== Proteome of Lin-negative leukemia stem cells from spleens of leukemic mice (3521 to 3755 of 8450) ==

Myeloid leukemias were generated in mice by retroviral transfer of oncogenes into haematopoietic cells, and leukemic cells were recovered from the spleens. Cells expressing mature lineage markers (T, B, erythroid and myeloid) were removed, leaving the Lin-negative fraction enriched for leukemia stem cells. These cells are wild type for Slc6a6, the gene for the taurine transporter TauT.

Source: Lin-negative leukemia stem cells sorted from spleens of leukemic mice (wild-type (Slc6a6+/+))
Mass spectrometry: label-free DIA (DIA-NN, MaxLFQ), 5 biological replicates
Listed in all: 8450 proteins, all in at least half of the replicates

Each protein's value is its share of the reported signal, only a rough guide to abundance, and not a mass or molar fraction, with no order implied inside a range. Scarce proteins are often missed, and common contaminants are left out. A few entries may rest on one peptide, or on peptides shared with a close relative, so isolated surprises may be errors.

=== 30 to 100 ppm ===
Abcb6, ATP-binding cassette sub-family B member 6 [Q9DC29]
Abcc1, Multidrug resistance-associated protein 1 [O35379]
Abt1, Activator of basal transcription 1 [Q9QYL7]
Agap2, Arf-GAP with GTPase, ANK repeat and PH domain-containing protein 2 [Q3UHD9]
Agpat5, 1-acyl-sn-glycerol-3-phosphate acyltransferase epsilon [Q9D1E8]
Akr7a2, Aflatoxin B1 aldehyde reductase member 2 [Q8CG76]
Aldh1b1, Aldehyde dehydrogenase X, mitochondrial [Q9CZS1]
Aldh3a2, Aldehyde dehydrogenase family 3 member A2 [P47740]
Ammecr1l, AMMECR1-like protein [Q8JZZ6]
Anxa3, Annexin A3 [O35639]
Appl1, DCC-interacting protein 13-alpha [Q8K3H0]
Arfgap1, ADP-ribosylation factor GTPase-activating protein 1 [Q9EPJ9]
Arhgap5, Rho GTPase-activating protein 5 [P97393]
Atg2b, Autophagy-related protein 2 homolog B [Q80XK6]
Atp6v1f, V-type proton ATPase subunit F [Q9D1K2]
Atpaf2, ATP synthase mitochondrial F1 complex assembly factor 2 [Q91YY4]
Bphl, Serine hydrolase BPHL [Q8R164]
Bud23, 18S rRNA (guanine-N(7))-methyltransferase [Q9CY21]
Ca13, Carbonic anhydrase 13 [Q9D6N1]
Cast, Calpastatin [P51125]
Cbl, E3 ubiquitin-protein ligase CBL [P22682]
Ccdc167, Coiled-coil domain-containing protein 167 [Q9D162]
Ccdc22, Coiled-coil domain-containing protein 22 [Q9JIG7]
Ccdc51, Mitochondrial potassium channel [Q3URS9]
Ccdc93, Coiled-coil domain-containing protein 93 [Q7TQK5]
Ccnh, Cyclin-H [Q61458]
Ccz1, Vacuolar fusion protein CCZ1 homolog [Q8C1Y8]
Cdc27, Cell division cycle protein 27 homolog [A2A6Q5]
Cdca8, Borealin [Q8BHX3]
Cdk5, Cyclin-dependent kinase 5 [P49615]
Chd1l, Chromodomain-helicase-DNA-binding protein 1-like [Q9CXF7]
Clasp1, CLIP-associating protein 1 [Q80TV8]
Clcc1, Chloride channel CLIC-like protein 1 [Q99LI2]
Cmc2, COX assembly mitochondrial protein 2 homolog [Q8K199]
Cog5, Conserved oligomeric Golgi complex subunit 5 [Q8C0L8]
Coq9, Ubiquinone biosynthesis protein COQ9, mitochondrial [Q8K1Z0]
Cpt2, Carnitine O-palmitoyltransferase 2, mitochondrial [P52825]
Crlf3, Cytokine receptor-like factor 3 [Q9Z2L7]
Ctdp1, RNA polymerase II subunit A C-terminal domain phosphatase [Q7TSG2]
Cutc, Copper homeostasis protein cutC homolog [Q9D8X1]
Cyfip2, Cytoplasmic FMR1-interacting protein 2 [Q5SQX6]
Dap, Death-associated protein 1 [Q91XC8]
Ddah2, Putative hydrolase DDAH2 [Q99LD8]
Degs1, Sphingolipid delta(4)-desaturase DES1 [O09005]
Dennd4a, DENN/MADD domain-containing 4A [E9Q8V6]
Dnajb4, DnaJ homolog subfamily B member 4 [Q9D832]
Dnajc1, DnaJ homolog subfamily C member 1 [Q61712]
Dnajc19, Mitochondrial import inner membrane translocase subunit TIM14 [Q9CQV7]
Dnmt3a, DNA (cytosine-5)-methyltransferase 3A [O88508]
Dph6, Diphthine--ammonia ligase [Q9CQ28]
Dtx3l, E3 ubiquitin-protein ligase DTX3L [Q3UIR3]
Dusp12, Dual specificity protein phosphatase 12 [Q9D0T2]
Elovl1, Very long chain fatty acid elongase 1 [Q9JLJ5]
Enpp4, Bis(5'-adenosyl)-triphosphatase enpp4 [Q8BTJ4]
Eppk1, Epiplakin [Q8R0W0]
Ercc2, General transcription and DNA repair factor IIH helicase subunit XPD [O08811]
Ercc3, General transcription and DNA repair factor IIH helicase/translocase subunit XPB [P49135]
Ergic3, Endoplasmic reticulum-Golgi intermediate compartment protein 3 [Q9CQE7]
Exoc2, Exocyst complex component 2 [Q9D4H1]
Exoc3, Exocyst complex component 3 [Q6KAR6]
Fads1, Acyl-CoA (8-3)-desaturase [Q920L1]
Fam133b, Protein FAM133B [Q9CVI2]
Fam32a, Protein FAM32A [Q9CR80]
Fancd2, Fanconi anemia group D2 protein homolog [Q80V62]
Fbxo33, F-box only protein 33 [Q8VE08]
Fignl1, Fidgetin-like protein 1 [Q8BPY9]
Gabpb2, GA-binding protein subunit beta-2 [P81069]
Gda, Guanine deaminase [Q9R111]
Gdi1, Rab GDP dissociation inhibitor alpha [P50396]
Gemin2, Gem-associated protein 2 [Q9CQQ4]
Gemin8, Gem-associated protein 8 [Q8BHE1]
Get4, Golgi to ER traffic protein 4 homolog [Q9D1H7]
Gfi1b, Zinc finger protein Gfi-1b [O70237]
Ggh, Gamma-glutamyl hydrolase [Q9Z0L8]
Gmppa, Mannose-1-phosphate guanylyltransferase regulatory subunit alpha [Q922H4]
Golga5, Golgin subfamily A member 5 [Q9QYE6]
Gopc, Golgi-associated PDZ and coiled-coil motif-containing protein [Q8BH60]
Gtf2h3, General transcription factor IIH subunit 3 [Q8VD76]
Gtf3c3, General transcription factor IIIC, polypeptide 3 [Q3TMP1]
H6pd, GDH/6PGL endoplasmic bifunctional protein [Q8CFX1]
Hars2, Histidine--tRNA ligase, mitochondrial [Q99KK9]
Hemk2, Methyltransferase HEMK2 [Q6SKR2]
Hexim1, Protein HEXIM1 [Q8R409]
Hikeshi, Protein Hikeshi [Q9DD02]
Hp, Haptoglobin [Q61646]
Hspa1b, Heat shock 70 kDa protein 1B [P17879]
Ifrd2, Interferon-related developmental regulator 2 [Q9D8U0]
Ints6, Integrator complex subunit 6 [Q6PCM2]
Itgam, Integrin alpha-M [P05555]
Itih5, Inter-alpha-trypsin inhibitor heavy chain H5 [Q8BJD1]
Kat7, Histone acetyltransferase KAT7 [Q5SVQ0]
Lactb, Serine beta-lactamase-like protein LACTB, mitochondrial [Q9EP89]
Lilrb4a, Leukocyte immunoglobulin-like receptor subfamily B member 4A [Q64281]
Macf1, Microtubule-actin cross-linking factor 1, isoforms 1/2/3/4 [Q9QXZ0]
Maea, E3 ubiquitin-protein transferase MAEA [Q4VC33]
Man1a1, Mannosyl-oligosaccharide 1,2-alpha-mannosidase IA [P45700]
Mapk3, Mitogen-activated protein kinase 3 [Q63844]
Mau2, MAU2 chromatid cohesion factor homolog [Q9D2X5]
Med1, Mediator of RNA polymerase II transcription subunit 1 [Q925J9]
Mef2d, Myocyte-specific enhancer factor 2D [Q63943]
Meis1, Homeobox protein Meis1 [Q60954]
Men1, Menin [O88559]
Mepce, 7SK snRNA methylphosphate capping enzyme [Q8K3A9]
Mettl26, Methyltransferase-like 26 [Q9DCS2]
Mettl3, N(6)-adenosine-methyltransferase catalytic subunit METTL3 [Q8C3P7]
Mgat5, Alpha-1,6-mannosylglycoprotein 6-beta-N-acetylglucosaminyltransferase A [Q8R4G6]
Mia2, Melanoma inhibitory activity protein 2 [Q91ZV0]
Mindy3, Ubiquitin carboxyl-terminal hydrolase MINDY-3 [Q9CV28]
Mms19, MMS19 nucleotide excision repair protein homolog [Q9D071]
Morc3, MORC family CW-type zinc finger protein 3 [F7BJB9]
Mpdu1, Mannose-P-dolichol utilization defect 1 protein [Q9R0Q9]
Mrpl30, Large ribosomal subunit protein uL30m [Q9D7N6]
Mrpl50, Large ribosomal subunit protein mL50 [Q8VDT9]
Mrpl54, Large ribosomal subunit protein mL54 [Q9CPW3]
Mterf1b/Mterf1a, Transcription termination factor 1b, mitochondrial [B9EJ57]
Mtx2, Metaxin-2 [O88441]
Myadm, Myeloid-associated differentiation marker [O35682]
Myd88, Myeloid differentiation primary response protein MyD88 [P22366]
Ndufv3, NADH dehydrogenase [ubiquinone] flavoprotein 3, mitochondrial [Q8BK30]
Nedd1, Protein NEDD1 [P33215]
Nepro, Nucleolus and neural progenitor protein [Q8R2U2]
Niban1, Protein Niban 1 [Q3UW53]
Nipsnap3b, Protein NipSnap homolog 3B [Q9CQE1]
Nol12, Nucleolar protein 12 [Q8BG17]
Nol8, Nucleolar protein 8 [Q3UHX0]
Nsl1, Kinetochore-associated protein NSL1 homolog [Q8K305]
Nsmce3, Non-structural maintenance of chromosomes element 3 homolog [Q9CPR8]
Nubp1, Cytosolic Fe-S cluster assembly factor NUBP1 [Q9R060]
Nudt2, Bis(5'-nucleosyl)-tetraphosphatase [asymmetrical] [P56380]
Ogfod1, Prolyl 3-hydroxylase OGFOD1 [Q3U0K8]
Orc6, Origin recognition complex subunit 6 [Q9WUJ8]
Osbpl3, Oxysterol-binding protein-related protein 3 [Q9DBS9]
Pakap, PALM2-AKAP2 fusion protein [O54931]
Pan3, PAN2-PAN3 deadenylation complex subunit Pan3 [Q640Q5]
Pdp1, [Pyruvate dehydrogenase [acetyl-transferring]]-phosphatase 1, mitochondrial [Q3UV70]
Pdpk1, 3-phosphoinositide-dependent protein kinase 1 [Q9Z2A0]
Phf23, PHD finger protein 23 [Q8BSN5]
Pigh, Phosphatidylinositol N-acetylglucosaminyltransferase subunit H [Q5M9N4]
Pigo, GPI ethanolamine phosphate transferase 3, catalytic subunit [Q9JJI6]
Pih1d1, PIH1 domain-containing protein 1 [Q9CQJ2]
Pinx1, PIN2/TERF1-interacting telomerase inhibitor 1 [Q9CZX5]
Plekho2, Pleckstrin homology domain-containing family O member 2 [Q8K124]
Plxdc2, Plexin domain-containing protein 2 [Q9DC11]
Pogz, Pogo transposable element with ZNF domain [Q8BZH4]
Polb, DNA polymerase beta [Q8K409]
Ppm1d, Protein phosphatase 1D [Q9QZ67]
Ppp2r5a, Serine/threonine-protein phosphatase 2A 56 kDa regulatory subunit alpha isoform [Q6PD03]
Prc1, Protein regulator of cytokinesis 1 [Q99K43]
Prkcq, Protein kinase C theta type [Q02111]
Prmt7, Protein arginine N-methyltransferase 7 [Q922X9]
Ptges2, Prostaglandin E synthase 2 [Q8BWM0]
Q3U6N9, UPF0488 protein C8orf33 homolog
Rabl6, Rab-like protein 6 [Q5U3K5]
Rai1, Retinoic acid-induced protein 1 [Q61818]
Ralgapb, Ral GTPase-activating protein subunit beta [Q8BQZ4]
Rapgef6, Rap guanine nucleotide exchange factor (GEF) 6 [Q5NCJ1]
Rbks, Ribokinase [Q8R1Q9]
Rbm12b2, RNA-binding protein 12B-B [Q66JV4]
Rbm33, RNA-binding protein 33 [Q9CXK9]
Rbm6, RNA-binding motif protein 6 [S4R1W5]
Ric8a, Chaperone Ric-8A [Q3TIR3]
Rin3, Ras and Rab interactor 3 [P59729]
Rnf113a2, Ring finger protein 113A2 [Q14B01]
Rnf181, E3 ubiquitin-protein ligase RNF181 [Q9CY62]
Rnf7, RING-box protein 2 [Q9WTZ1]
Rpl37, Large ribosomal subunit protein eL37 [Q9D823]
Rpp40, Ribonuclease P protein subunit p40 [Q8R1F9]
Rps6ka3, Ribosomal protein S6 kinase alpha-3 [P18654]
Rps6ka5, Ribosomal protein S6 kinase alpha-5 [Q8C050]
Rragc, Ras-related GTP-binding protein C [Q99K70]
Rsbn1l, Round spermatid basic protein 1-like [D3Z0K6]
Rsf1, Remodeling and spacing factor 1 [E9PWW9]
Sap30, Histone deacetylase complex subunit SAP30 [O88574]
Scamp2, Secretory carrier-associated membrane protein 2 [Q9ERN0]
Scrib, Protein scribble homolog [Q80U72]
Sdf4, 45 kDa calcium-binding protein [Q61112]
Sec23a, Protein transport protein Sec23A [Q01405]
Sema4d, Semaphorin-4D [O09126]
Sephs1, Selenide, water dikinase 1 [Q8BH69]
Serhl, Serine hydrolase-like protein [Q9EPB5]
Serinc1, Serine incorporator 1 [Q9QZI8]
Setd2, Histone-lysine N-methyltransferase SETD2 [E9Q5F9]
Sgf29, SAGA-associated factor 29 [Q9DA08]
Shc1, SHC-transforming protein 1 [P98083]
Sipa1l1, Signal-induced proliferation-associated 1-like protein 1 [Q8C0T5]
Slc18a2, Synaptic vesicular amine transporter [Q8BRU6]
Slc25a22, Mitochondrial glutamate carrier 1 [Q9D6M3]
Slc2a3, Solute carrier family 2, facilitated glucose transporter member 3 [P32037]
Slc33a1, Acetyl-coenzyme A transporter 1 [Q99J27]
Slc39a10, Zinc transporter ZIP10 [Q6P5F6]
Snap29, Synaptosomal-associated protein 29 [Q9ERB0]
Sptlc1, Serine palmitoyltransferase 1 [O35704]
Stag1, Cohesin subunit SA-1 [Q9D3E6]
Stfa3, Stefin-3 [P35173]
Stk39, STE20/SPS1-related proline-alanine-rich protein kinase [Q9Z1W9]
Strip1, Striatin-interacting protein 1 [Q8C079]
Stx5, Syntaxin-5 [Q8K1E0]
Taf6l, TAF6-like RNA polymerase II p300/CBP-associated factor-associated factor 65 kDa subunit 6L [Q8R2K4]
Tarbp1, tRNA (guanosine(18)-2'-O)-methyltransferase TARBP1 [E9Q368]
Tarbp2, RISC-loading complex subunit TARBP2 [P97473]
Tbc1d10b, TBC1 domain family member 10B [Q8BHL3]
Tbc1d23, TBC1 domain family member 23 [Q8K0F1]
Tbc1d5, TBC1 domain family member 5 [Q80XQ2]
Tbce, Tubulin-specific chaperone E [Q8CIV8]
Terf2, Telomeric repeat-binding factor 2 [O35144]
Tgs1, Trimethylguanosine synthase [Q923W1]
Tmed4, Transmembrane emp24 domain-containing protein 4 [Q8R1V4]
Tmem104, Transmembrane protein 104 [Q3TB48]
Tmem126a, Transmembrane protein 126A [Q9D8Y1]
Tnfaip8, Tumor necrosis factor alpha-induced protein 8 [Q921Z5]
Tnik, Traf2 and NCK-interacting protein kinase [P83510]
Tollip, Toll-interacting protein [Q9QZ06]
Trmt12, tRNA wybutosine-synthesizing protein 2 homolog [Q8BG71]
Tsc22d4, TSC22 domain family protein 4 [Q9EQN3]
Tubb3, Tubulin beta-3 chain [Q9ERD7]
Tut7, Terminal uridylyltransferase 7 [Q5BLK4]
Ubac2, Ubiquitin-associated domain-containing protein 2 [Q8R1K1]
Ube2g1, Ubiquitin-conjugating enzyme E2 G1 [P62254]
Ube2q1, Ubiquitin-conjugating enzyme E2 Q1 [Q7TSS2]
Uqcrh, Cytochrome b-c1 complex subunit 6, mitochondrial [P99028]
Vezf1, Vascular endothelial zinc finger 1 [Q5SXC4]
Vps53, Vacuolar protein sorting-associated protein 53 homolog [Q8CCB4]
Vrk2, Serine/threonine-protein kinase VRK2 [Q8BN21]
Washc2, WASH complex subunit 2 [Q6PGL7]
Wdr4, tRNA (guanine-N(7)-)-methyltransferase non-catalytic subunit WDR4 [Q9EP82]
Wdr45b, WD repeat domain phosphoinositide-interacting protein 3 [Q9CR39]
Wdr48, WD repeat-containing protein 48 [Q8BH57]
Wwp2, NEDD4-like E3 ubiquitin-protein ligase WWP2 [Q9DBH0]
Xpnpep3, Xaa-Pro aminopeptidase 3 [B7ZMP1]
Yars2, Tyrosine--tRNA ligase, mitochondrial [Q8BYL4]
Ythdf1, YTH domain-containing family protein 1 [P59326]
Zbtb8os, Protein archease [Q505B7]
Zfyve26, Zinc finger FYVE domain-containing protein 26 [Q5DU37]
Zgpat, Zinc finger CCCH-type with G patch domain-containing protein [Q8VDM1]
Znf512, Zinc finger protein 512 [Q69Z99]